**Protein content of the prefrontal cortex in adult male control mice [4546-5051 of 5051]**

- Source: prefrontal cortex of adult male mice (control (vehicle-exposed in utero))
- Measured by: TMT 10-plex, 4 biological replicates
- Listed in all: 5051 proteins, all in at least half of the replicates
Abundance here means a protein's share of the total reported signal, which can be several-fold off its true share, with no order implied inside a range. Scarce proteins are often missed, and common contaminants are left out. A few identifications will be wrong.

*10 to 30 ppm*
Acyl-CoA dehydrogenase family member 11 (Acad11); Adhesion G protein-coupled receptor B2 (Adgrb2); Adenosine receptor A1 (Adora1); Alkyldihydroxyacetonephosphate synthase, peroxisomal (Agps); GDP-Man:Man(3)GlcNAc(2)-PP-Dol alpha-1,2-mannosyltransferase (Alg11); Dolichyl-phosphate beta-glucosyltransferase (Alg5); Rho GDP-dissociation inhibitor 2 (Arhgdib); ADP-ribosylation factor-like protein 1 (Arl1); Armadillo repeat-containing X-linked protein 2 (Armcx2).
Set1/Ash2 histone methyltransferase complex subunit ASH2 (Ash2l); Complement C1q-like protein 3 (C1ql3); Coiled-coil domain-containing protein 91 (Ccdc91); CD81 antigen (Cd81); Cx9C motif-containing protein 4 (Cmc4); Metal transporter CNNM3 (Cnnm3); Procollagen galactosyltransferase 1 (Colgalt1); COMM domain-containing protein 1 (Commd1); COMM domain-containing protein 7 (Commd7).
COMM domain-containing protein 9 (Commd9); Cytochrome c oxidase subunit 7B, mitochondrial (Cox7b); Cytoplasmic polyadenylation element-binding protein 2 (Cpeb2); Cleavage and polyadenylation specificity factor subunit 1 (Cpsf1); Cleavage and polyadenylation specificity factor subunit 3 (Cpsf3); Histone lysine acetyltransferase CREBBP (Crebbp/Ep300); Corticotropin-releasing factor-binding protein (Crhbp); Casein kinase I isoform delta (Csnk1d); CST complex subunit CTC1 (Ctc1).
CUE domain-containing protein 2 (Cuedc2); Cytochrome b5 reductase 4 (Cyb5r4); Cysteine and histidine-rich protein 1 (Cyhr1); Dysbindin domain-containing protein 1 (Dbndd1); Probable ATP-dependent RNA helicase DDX20 (Ddx20); Nucleolar RNA helicase 2 (Ddx21); DENN domain-containing protein 5A (Dennd5a); DEP domain-containing mTOR-interacting protein (Deptor); 5-hydroxymethyl-dUMP N-hydrolase (Dnph1).
Protein DOP1B (Dop1b); Dual specificity protein phosphatase 23 (Dusp23); Segment polarity protein dishevelled homolog DVL-3 (Dvl3/Dvl2); Eukaryotic translation initiation factor 2 subunit 3, Y-linked (Eif2s3y); Eukaryotic translation initiation factor 3 subunit M (Eif3m); Eukaryotic translation initiation factor 4E transporter (Eif4enif1); Elongator complex protein 5 (Elp5); ER membrane protein complex subunit 3 (Emc3); Endonuclease G, mitochondrial (Endog).
Actin-associated protein FAM107A (Fam107a); FAST kinase domain-containing protein 2, mitochondrial (Fastkd2); F-box only protein 7 (Fbxo7); F-BAR domain only protein 1 (Fcho1); Fibroblast growth factor 1 (Fgf1); Leucine-rich repeat transmembrane protein FLRT3 (Flrt3); Gamma-aminobutyric acid receptor subunit alpha-4 (Gabra4); Gamma-aminobutyric acid receptor subunit alpha-5 (Gabra5); Golgi to ER traffic protein 4 homolog (Get4).
Ribosome-releasing factor 2, mitochondrial (Gfm2); Cytokine-like nuclear factor N-PAC (Glyr1); Predicted gene, 56451 (Gm56451); Guanine nucleotide-binding protein G(I)/G(S)/G(O) subunit gamma-11 (Gng11/Gngt1); Dihydroxyacetone phosphate acyltransferase (Gnpat); Glypican-5 (Gpc5); H-2 class I histocompatibility antigen, L-D alpha chain (H2-L/H2-Q8/H2-Q7/…); Hematopoietic lineage cell-specific protein (Hcls1); Hydroxymethylglutaryl-CoA synthase, mitochondrial (Hmgcs2).
Non-histone chromosomal protein HMG-14 (Hmgn1); Islet cell autoantigen 1-like protein (Ica1l); Inhibitor of nuclear factor kappa-B kinase subunit beta (Ikbkb/Chuk); IQ calmodulin-binding motif-containing protein 1 (Iqcb1); Immunity-related GTPase family M protein 1 (Irgm1); E3 ubiquitin-protein ligase Itchy (Itch); Inositol 1,4,5-trisphosphate-gated calcium channel ITPR3 (Itpr3); Junction-mediating and -regulatory protein (Jmy); Potassium voltage-gated channel subfamily B member 2 (Kcnb2).
Voltage-gated potassium channel KCNC1 (Kcnc1); Potassium channel subfamily T member 2 (Kcnt2); Importin subunit alpha-1 (Kpna2); Leucine-rich repeat and fibronectin type III domain-containing protein 1 (Lrfn1); Leucine-rich repeat and fibronectin type-III domain-containing protein 3 (Lrfn3); Leucine-rich repeat transmembrane neuronal protein 3 (Lrrtm3); LYR motif-containing protein 2 (Lyrm2); Multiple epidermal growth factor-like domains protein 8 (Megf8); Mitochondrial dynamics protein MID51 (Mief1).
Muscular LMNA-interacting protein (Mlip); Mannose-P-dolichol utilization defect 1 protein (Mpdu1); Multiple PDZ domain protein (Mpdz); rRNA methyltransferase 1, mitochondrial (Mrm1); Large ribosomal subunit protein bL32m (Mrpl32); Large ribosomal subunit protein uL29m (Mrpl47); Metastasis-associated protein MTA3 (Mta3); Major vault protein (Mvp); Myopalladin (Mypn/Palld).
N-alpha-acetyltransferase 30 (Naa30); Neuropilin and tolloid-like protein 1 (Neto1); Peptide-N(4)-(N-acetyl-beta-glucosaminyl)asparagine amidase (Ngly1); NF-kappa-B inhibitor-interacting Ras-like protein 2 (Nkiras2); Nucleoside diphosphate kinase A (Nme1); Nucleolar protein 4-like (Nol4l); RNA-binding protein Nova-1 (Nova1); Glucocorticoid receptor (Nr3c1); Neurensin-1 (Nrsn1).
Diphosphoinositol polyphosphate phosphohydrolase 2 (Nudt4); Nuclear pore complex protein Nup160 (Nup160); Oxysterol-binding protein-related protein 3 (Osbpl3); Ubiquitin thioesterase OTUB2 (Otub2); Mitochondrial inner membrane protein OXA1L (Oxa1l); Protocadherin-8 (Pcdh8); Protocadherin alpha-7 (Pcdha7/Pcdha10/Pcdha4); Programmed cell death protein 10 (Pdcd10); Retinal rod rhodopsin-sensitive cGMP 3',5'-cyclic phosphodiesterase subunit delta (Pde6d).
Protein pelota homolog (Pelo); Pescadillo homolog (Pes1); Peroxisomal targeting signal 1 receptor (Pex5); PHD finger protein 14 (Phf14); PIH1 domain-containing protein 1 (Pih1d1); Phosphatidylinositol 3-kinase regulatory subunit beta (Pik3r2); E3 ubiquitin-protein ligase Praja-1 (Pja1); Perilipin-4 (Plin4); Protein phosphatase Mn(2+)-dependent 1K (Ppm1k).
E3 ubiquitin-protein ligase PPP1R11 (Ppp1r11); Protein phosphatase 1 regulatory subunit 14C (Ppp1r14c); Serine/threonine-protein phosphatase 2A 55 kDa regulatory subunit B beta isoform (Ppp2r2b); Serine/threonine-protein phosphatase 4 regulatory subunit 2 (Ppp4r2); Pre-mRNA-splicing factor 38B (Prpf38b); Proteasome assembly chaperone 2 (Psmg2); Queuine tRNA-ribosyltransferase catalytic subunit 1 (Qtrt1); Rab GTPase-binding effector protein 2 (Rabep2); Geranylgeranyl transferase type-2 subunit beta (Rabggtb).
Retinoblastoma-binding protein 5 (Rbbp5); RNA-binding protein 10 (Rbm10); RNA-binding protein 5 (Rbm5); Retinol dehydrogenase 13 (Rdh13); Reticulophagy regulator 3 (Retreg3); GTP-binding protein Rit2 (Rit2); E3 ubiquitin-protein ligase RNF126 (Rnf126); Ribosomal protein S6 kinase beta-1 (Rps6kb1/Rps6kb2); Remodeling and spacing factor 1 (Rsf1).
RNA polymerase-associated protein RTF1 homolog (Rtf1); CAAX box 1 homolog A (Human) (Rtl8b); Sarcosine dehydrogenase, mitochondrial (Sardh); DNA-binding protein SATB2 (Satb2); Protein SCO1 homolog, mitochondrial (Sco1); Protein scribble homolog (Scrib); Signal peptidase complex catalytic subunit SEC11A (Sec11a); Sphingosine-1-phosphate lyase 1 (Sgpl1); Paired amphipathic helix protein Sin3a (Sin3a).
Sodium-dependent phosphate transporter 1 (Slc20a1); Solute carrier family 25 member 16 (Slc25a16); Sodium-coupled neutral amino acid symporter 1 (Slc38a1); Cationic amino acid transporter 2 (Slc7a2); Cyclic GMP-AMP phosphodiesterase SMPDL3A (Smpdl3a); Protein-lysine N-trimethyltransferase SMYD5 (Smyd5); Synaptosomal-associated protein 23 (Snap23); Sorting nexin-18 (Snx18); Son of sevenless homolog 2 (Sos2).
Maspardin (Spg21); Single-stranded DNA-binding protein 2 (Ssbp2); Metalloreductase STEAP3 (Steap3); CST complex subunit STN1 (Stn1); Small VCP/p97-interacting protein (Svip); Symplekin (Sympk); Synaptotagmin-6 (Syt6); Phosphatidate cytidylyltransferase, mitochondrial (Tamm41); Tudor domain-containing protein 7 (Tdrd7).
Transcription factor E3 (Tfe3); THO complex subunit 2 (Thoc2); THO complex subunit 5 homolog (Thoc5); Thymocyte nuclear protein 1 (Thyn1); Mitochondrial import inner membrane translocase subunit Tim22 (Timm22); Transmembrane protein 205 (Tmem205); Thyrotropin-releasing hormone receptor (Trhr); Gamma-tubulin complex component 3 (Tubgcp3); Ubiquitin-associated protein 1 (Ubap1).
NEDD8-conjugating enzyme UBE2F (Ube2f); UHRF1 (ICBP90)-binding protein 1 (Uhrf1bp1); Uroporphyrinogen-III synthase (Uros); Vacuolar ATPase assembly protein VMA12 (Vma12); Vacuolar protein sorting-associated protein 37C (Vps37c); von Willebrand factor A domain-containing protein 1 (Vwa1); WW domain-containing oxidoreductase (Wwox); NEDD4-like E3 ubiquitin-protein ligase WWP2 (Wwp2); Y-box-binding protein 1 (Ybx1).
Protein YIF1B (Yif1b); Protein YIPF5 (Yipf5); Zinc finger and BTB domain-containing protein 20 (Zbtb20); Zinc finger CCCH domain-containing protein 18 (Zc3h18); AN1-type zinc finger protein 5 (Zfand5); Zinc finger protein-like 1 (Zfpl1); Zinc finger FYVE domain-containing protein 21 (Zfyve21); Protein ZNF365 (Znf365).

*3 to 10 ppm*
Phospholipid-transporting ATPase ABCA3 (Abca3); ATP-binding cassette sub-family B member 10, mitochondrial (Abcb10); Acyl-coenzyme A thioesterase 8 (Acot8); Lysosomal acid phosphatase (Acp2); AarF domain-containing protein kinase 1 (Adck1); Cytosolic carboxypeptidase 6 (Agbl4); Protein argonaute-3 (Ago3/Ago4); Mitochondrial 10-formyltetrahydrofolate dehydrogenase (Aldh1l2); Aldehyde dehydrogenase family 3 member B1 (Aldh3b1/Aldh3a1/Aldh3b3/…); Probable RNA/DNA demethylase ALKBH6 (Alkbh6); Protein angel homolog 2 (Angel2); Ankyrin repeat and IBR domain-containing protein 1 (Ankib1); Ankyrin repeat domain 34A (Ankrd34a); Ankyrin repeat domain-containing protein 34B (Ankrd34b); Amine oxidase [copper-containing] 3 (Aoc3/Aoc2); RNA helicase aquarius (Aqr); Rho GTPase-activating protein 31 (Arhgap31); AT-rich interactive domain-containing protein 1A (Arid1a); E3 ubiquitin-protein ligase ARIH2 (Arih2); Acid-sensing ion channel 2 (Asic2); Aspartate beta-hydroxylase domain-containing protein 1 (Asphd1); Autophagy-related protein 2 homolog A (Atg2a); Autophagy-related protein 9A (Atg9a); Ataxin-3 (Atxn3); Beta-1,4-glucuronyltransferase 1 (B4gat1); Apoptosis regulator BAX (Bax); Pre-mRNA-splicing factor SPF27 (Bcas2); Bridge-like lipid transfer protein family member 2 (Bltp2); bMERB domain-containing protein 1 (Bmerb1).
BLOC-1-related complex subunit 6 (Borcs6); BMP/retinoic acid-inducible neural-specific protein 2 (Brinp2); Carbonic anhydrase 1 (Ca1); Carbonic anhydrase 14 (Ca14); Calpastatin (Cast); Caveolae-associated protein 2 (Cavin2); Coiled-coil domain-containing protein 12 (Ccdc12); Coiled-coil domain-containing protein 134 (Ccdc134); Uncharacterized protein C11orf87 homolog (Ccdc59/Gpatch2); Coiled-coil domain-containing protein 85A (Ccdc85a); Coiled-coil domain-containing protein 85C (Ccdc85c); Cerebral cavernous malformations protein 2 homolog (Ccm2); Cyclin-Y-like protein 1 (Ccnyl1); ADP-ribosyl cyclase/cyclic ADP-ribose hydrolase 1 (Cd38); Translation initiation factor eIF2 assembly protein (Cdc123); Cyclin-dependent kinase 5 activator 2 (Cdk5r2); Cyclin-dependent kinase 9 (Cdk9); CDKN2A-interacting protein (Cdkn2aip); Chondroadherin-like protein (Chadl); Probable cytosolic iron-sulfur protein assembly protein CIAO1 (Ciao1); Chloride channel protein 2 (Clcn2); Claudin domain-containing protein 1 (Cldnd1); CAP-Gly domain-containing linker protein 3 (Clip3); Contactin-associated protein like 5-1 (Cntnap5a/Cntnap5b/Cntnap5c); Cochlin (Coch); Collagen alpha-1(IV) chain (Col4a1); Coatomer subunit epsilon (Cope); Atypical kinase COQ8A, mitochondrial (Coq8a); Carboxypeptidase Q (Cpq).
Cyclic AMP-responsive element-binding protein 1 (Creb1); Cleavage stimulation factor subunit 2 tau variant (Cstf2t); Transcriptional repressor CTCF (Ctcf); CBP80/20-dependent translation initiation factor (Ctif); CTTNBP2 N-terminal-like protein (Cttnbp2nl); Neuronal migration protein doublecortin (Dcx); Dendrin (Ddn); Epithelial discoidin domain-containing receptor 1 (Ddr1); DENN/MADD domain-containing 4A (Dennd4a); Docking protein 6 (Dok6); Diphthine methyltransferase (Dph7); Dipeptidyl peptidase 8 (Dpp8); tRNA-dihydrouridine(47) synthase [NAD(P)(+)]-like (Dus3l); Nondiscriminating glutamyl-tRNA synthetase EARS2, mitochondrial (Ears2); Endosome/lysosome-associated apoptosis and autophagy regulator family member 2 (Elapor2); Elongin-A (Eloa); ER membrane protein complex subunit 2 (Emc2); Epithelial membrane protein 2 (Emp2); Ectonucleoside triphosphate diphosphohydrolase 3 (Entpd3); Erlin-1 (Erlin1); Coagulation factor XIII A chain (F13a1); Family with sequence similarity 217, member B (Fam217b); Protein FAM219A (Fam219a); F-box/SPRY domain-containing protein 1 (Fbxo45); Tyrosine-protein kinase Fer (Fer); Bis(5'-adenosyl)-triphosphatase (Fhit); Polyphosphoinositide phosphatase (Fig4); Flavin-containing monooxygenase 1 (Fmo1); Fructosamine-3-kinase (Fn3k).
FERM domain-containing protein 8 (Frmd8); FXYD domain-containing ion transport regulator 6 (Fxyd6); UAP56-interacting factor (Fyttd1); N-acetylgalactosamine kinase (Galk2); Polypeptide N-acetylgalactosaminyltransferase 16 (Galnt16); Polypeptide N-acetylgalactosaminyltransferase 2 (Galnt2); Gigaxonin (Gan); Grancalcin (Gca); Ganglioside-induced differentiation-associated protein 2 (Gdap2); Glycerophosphodiester phosphodiesterase domain-containing protein 5 (Gdpd5); Ganglioside GM2 activator (Gm2a); Glutamate receptor ionotropic, kainate 2 (Grik2); Glutamate receptor ionotropic, NMDA 3A (Grin3a); Transcription initiation factor IIA subunit 2 (Gtf2a2); Transcription initiation factor IIB (Gtf2b); General transcription factor 3C polypeptide 1 (Gtf3c1); 5'-deoxynucleotidase HDDC2 (Hddc2); Methyltransferase HEMK2 (Hemk2); Protein HEXIM1 (Hexim1); Signal peptide peptidase (Hm13); High mobility group protein 20A (Hmg20a); Homeodomain-only protein (Hopx); Serine protease HTRA1 (Htra1); Intraflagellar transport protein 22 homolog (Ift22); Immunoglobulin superfamily member 3 (Igsf3); Importin-13 (Ipo13); KICSTOR complex protein ITFG2 (Itfg2); Integrin alpha-1 (Itga1); Integral membrane protein 2B (Itm2b).
Tyrosine-protein kinase JAK1 (Jak1); G protein-activated inward rectifier potassium channel 2 (Kcnj6); Potassium voltage-gated channel subfamily KQT member 3 (Kcnq3); BTB/POZ domain-containing protein KCTD6 (Kctd6); Kinesin-like protein KIF3C (Kif3c); Kelch-like protein 3 (Klhl3/Klhl2); Laminin subunit beta-1 (Lamb1); Leucyl-cystinyl aminopeptidase (Lnpep); Lipoma-preferred partner homolog (Lpp); Leucine-rich repeat and fibronectin type-III domain-containing protein 5 (Lrfn5); Volume-regulated anion channel subunit LRRC8C (Lrrc8c); Volume-regulated anion channel subunit LRRC8D (Lrrc8d); Lysosomal alpha-mannosidase (Man2b1); Mitogen-activated protein kinase kinase kinase kinase 5 (Map4k5); Nucleotidyltransferase MB21D2 (Mb21d2); Metallo-beta-lactamase domain-containing protein 1 (Mblac1); Guanine nucleotide exchange factor DBS (Mcf2l); 7SK snRNA methylphosphate capping enzyme (Mepce); eEF1A lysine and N-terminal methyltransferase (Mettl13); MCG20149, isoform CRA_a (Mettl7a1); Ubiquitin carboxyl-terminal hydrolase MINDY-1 (Mindy1); Protein MIX23 (Mix23); rRNA methyltransferase 3, mitochondrial (Mrm3); Large ribosomal subunit protein uL22m (Mrpl22); Protein misato homolog 1 (Msto1); Mitochondrial fission process protein 1 (Mtfp1); Methionine synthase (Mtr); Exosome RNA helicase MTR4 (Mtrex); Myosin light chain 6B (Myl6b).
Unconventional myosin-IXa (Myo9a); NGFI-A-binding protein 2 (Nab2); SOSS complex subunit B1 (Nabp2/Nabp1); Nucleus accumbens-associated protein 1 (Nacc1/Nacc2); Nck-associated protein 1-like (Nckap1l); Neuropilin and tolloid-like protein 2 (Neto2); Nuclear factor of activated T-cells 5 (Nfat5); Nuclear factor 1 B-type (Nfib); Transcriptional repressor NF-X1 (Nfx1); H/ACA ribonucleoprotein complex subunit 2 (Nhp2); NHS-like protein 3 (Nhsl3); NF-kappa-B inhibitor-interacting Ras-like protein 1 (Nkiras1); Polynucleotide 5'-hydroxyl-kinase NOL9 (Nol9); Probable aminopeptidase NPEPL1 (Npepl1); Neuronal vesicle trafficking-associated protein 2 (Nsg2); N-terminal Xaa-Pro-Lys N-methyltransferase 1 (Ntmt1); m7GpppN-mRNA hydrolase NUDT17 (Nudt17); Nuclear pore complex protein Nup214 (Nup214); Nucleoporin NUP35 (Nup35); Nucleoporin Nup37 (Nup37); Nuclear pore complex protein Nup50 (Nup50); Neuronal tyrosine-phosphorylated phosphoinositide-3-kinase adapter 2 (Nyap2); Opioid growth factor receptor-like protein 1 (Ogfrl1); Oxysterol-binding protein-related protein 2 (Osbpl2); OTU domain-containing protein 4 (Otud4); Esterase OVCA2 (Ovca2); Protein polybromo-1 (Pbrm1); Protocadherin alpha C2 (Pcdhac2); Pericentriolar material 1 protein (Pcm1).
Choline-phosphate cytidylyltransferase A (Pcyt1a); Proline-, glutamic acid- and leucine-rich protein 1 (Pelp1); CDP-diacylglycerol--glycerol-3-phosphate 3-phosphatidyltransferase, mitochondrial (Pgs1); Phosphoethanolamine/phosphocholine phosphatase (Phospho1); 1-phosphatidylinositol 3-phosphate 5-kinase (Pikfyve); Peptidyl-prolyl cis-trans isomerase NIMA-interacting 4 (Pin4); Pleckstrin homology domain-containing family B member 1 (Plekhb1); Pleckstrin homology domain-containing family B member 2 (Plekhb2); DNA polymerase beta (Polb); DNA-directed RNA polymerases I, II, and III subunit RPABC2 (Polr2f); Serum paraoxonase/arylesterase 2 (Pon2); Peptidyl-prolyl cis-trans isomerase E (Ppie); RING-type E3 ubiquitin-protein ligase PPIL2 (Ppil2); Protein phosphatase 1 regulatory subunit 16A (Ppp1r16a); Protein phosphatase PTC7 homolog (Pptc7); Inactive tyrosine-protein kinase PRAG1 (Prag1); Papillary Renal Cell carcinoma (Translocation-associated) (Prcc); Phosphatidylinositol 3,4,5-trisphosphate-dependent Rac exchanger 2 protein (Prex2); Pre-mRNA-processing factor 40 homolog B (Prpf40b); Peripherin (Prph); Protein prune homolog 2 (Prune2); PH and SEC7 domain-containing protein 2 (Psd2); Receptor-type tyrosine-protein phosphatase F (Ptprf); Glycogen phosphorylase, liver form (Pygl); Uncharacterized protein KIAA0930 homolog (Q3UE31); UPF0729 protein C18orf32 homolog (Q91WE4); Ras-related protein Rab-21 (Rab21); Ras-related protein Rab-27A (Rab27a); Ran-binding protein 10 (Ranbp10).
Ras GTPase-activating protein 2 (Rasa2); Ribonucleoprotein PTB-binding 1 (Raver1); RNA-binding protein 42 (Rbm42); Retinol-binding protein 4 (Rbp4); RCC1 and BTB domain-containing protein 1 (Rcbtb1); Riboflavin kinase (Rfk); Regulator of G-protein signaling 19 (Rgs19); Regulating synaptic membrane exocytosis protein 4 (Rims4); Ribosomal oxygenase 1 (Riox1); Regulator of microtubule dynamics protein 1 (Rmdn1); E3 ubiquitin-protein ligase RNF170 (Rnf170); Ribosomal protein S6 kinase delta-1 (Rps6kc1); Sterile alpha motif domain-containing protein 14 (Samd14); SAM and SH3 domain-containing protein 1 (Sash1); Myotubularin-related protein 13 (Sbf2); Splicing factor, arginine/serine-rich 19 (Scaf1); SR-related and CTD-associated factor 8 (Scaf8); Retinoid-inducible serine carboxypeptidase (Scpep1); 45 kDa calcium-binding protein (Sdf4); Semaphorin-4F (Sema4f); Small EDRK-rich factor 2 (Serf2/Serf1); SH3 and PX domain-containing protein 2A (Sh3pxd2a/Sh3pxd2b); Signal-induced proliferation-associated 1-like protein 3 (Sipa1l3); NAD-dependent protein deacylase sirtuin-5, mitochondrial (Sirt5); SLAIN motif-containing protein 2 (Slain2); Electrogenic aspartate/glutamate antiporter SLC25A13, mitochondrial (Slc25a13); Mitochondrial ornithine transporter 1 (Slc25a15); Equilibrative nucleoside transporter 2 (Slc29a2); Calcium/manganese antiporter SLC30A10 (Slc30a10).
Acetyl-coenzyme A transporter 1 (Slc33a1); High affinity cationic amino acid transporter 1 (Slc7a1); Slit homolog 1 protein (Slit1); SLIT and NTRK-like protein 4 (Slitrk4); SWI/SNF-related matrix-associated actin-dependent regulator of chromatin subfamily D member 3 (Smarcd3); Structural maintenance of chromosomes flexible hinge domain-containing protein 1 (Smchd1); Nonsense-mediated mRNA decay factor SMG9 (Smg9); Sphingomyelin phosphodiesterase 2 (Smpd2); Beta-1-syntrophin (Sntb1); Sorting nexin-14 (Snx14); Spermatogenesis-associated serine-rich protein 2 (Spats2); Sequestosome-1 (Sqstm1); SH3 and cysteine-rich domain-containing protein 2 (Stac2); AMSH-like protease (Stambpl1); Double-stranded RNA-binding protein Staufen homolog 1 (Stau1); Stomatin (Stom); Stonin-2 (Ston2); STE20-related kinase adapter protein alpha (Strada); Surfeit locus protein 4 (Surf4); Synaptotagmin-13 (Syt13); General receptor for phosphoinositides 1-associated scaffold protein (Tamalin); Deoxyribonuclease TATDN1 (Tatdn1); TBC1 domain family member 10A (Tbc1d10a); TBC1 domain family, member 22B (Tbc1d22b); Transcription elongation factor A protein-like 1 (Tceal1); Transcription factor 4 (Tcf4/Tcf3/Tcf12); Tudor domain-containing protein 3 (Tdrd3); Transforming growth factor-beta receptor-associated protein 1 (Tgfbrap1); Thrombospondin-4 (Thbs4).
Thymidine kinase 2, mitochondrial (Tk2); Transmembrane protein 126A (Tmem126a); Transmembrane protein 178B (Tmem178b); Transmembrane protein 201 (Tmem201); Transmembrane protein 263 (Tmem263); Transportin-1 (Tnpo1); TOM1-like protein 1 (Tom1l1); Transformer-2 protein homolog alpha (Tra2a); TRAF-type zinc finger domain-containing protein 1 (Trafd1); TSC22 domain family protein 4 (Tsc22d4); Tetraspanin-31 (Tspan31); Tetraspanin-9 (Tspan9); Tetratricopeptide repeat protein 39B (Ttc39b); Alpha-tocopherol transfer protein-like (Ttpal); Tubulin alpha-8 chain (Tuba8); Ubiquitin-associated protein 2 (Ubap2); Upstream-binding protein 1 (Ubp1); Ubiquilin-4 (Ubqln4); Serine/threonine-protein kinase ULK1 (Ulk1); RING finger protein unkempt homolog (Unk); UV radiation resistance-associated protein (Uvrag); pre-mRNA 3' end processing protein WDR33 (Wdr33); tRNA (34-2'-O)-methyltransferase regulator WDR6 (Wdr6); Protein KIBRA (Wwc1); NEDD4-like E3 ubiquitin-protein ligase WWP1 (Wwp1); Exportin-T (Xpot); Zinc finger and BTB domain-containing protein 7A (Zbtb7a); Zinc finger CCCH domain-containing protein 4 (Zc3h4); Zinc finger CCHC-type and RNA-binding motif-containing protein 1 (Zcrb1).
Zinc finger FYVE domain-containing protein (Zfyve9); Zinc finger MYM-type protein 2 (Zmym2); Zinc-regulated GTPase metalloprotein activator 1 (Zng1).

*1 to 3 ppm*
Serine/threonine-protein kinase LMTK1 (Aatk); Centriolar coiled-coil protein of 110 kDa (Ccp110); Choline O-acetyltransferase (Chat); COX assembly mitochondrial protein 2 homolog (Cmc2); DENN domain-containing protein 4B (Dennd4b); Dedicator of cytokinesis protein 1 (Dock1); Fibroblast growth factor receptor 3 (Fgfr3); Golgin subfamily A member 7 (Golga7); Inositol polyphosphate 5-phosphatase K (Inpp5k); Mitochondrial antiviral-signaling protein (Mavs); Serine/threonine-protein kinase PAK 6 (Pak6); Phosphopantothenate--cysteine ligase (Ppcs); Pancreatic progenitor cell differentiation and proliferation factor (Ppdpf); Protein phosphatase 1 regulatory subunit 14A (Ppp1r14a); 5'-AMP-activated protein kinase subunit beta-2 (Prkab2); RAB7A-interacting MON1-CCZ1 complex subunit 1 (Rimoc1); Ras-related GTP-binding protein B (Rragb); Signal transducer and activator of transcription 5B (Stat5b/Stat5a); Ubiquitin-conjugating enzyme E2 E1 (Ube2e1); Protein unc-80 homolog (Unc80); Protein WWC2 (Wwc2); Zinc finger protein 706 (Znf706).

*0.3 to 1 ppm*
DCN1-like protein 2 (Dcun1d2).

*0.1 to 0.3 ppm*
Sister chromatid cohesion protein PDS5 homolog A (Pds5a); UPF0449 protein C19orf25 homolog (Q9D7E4).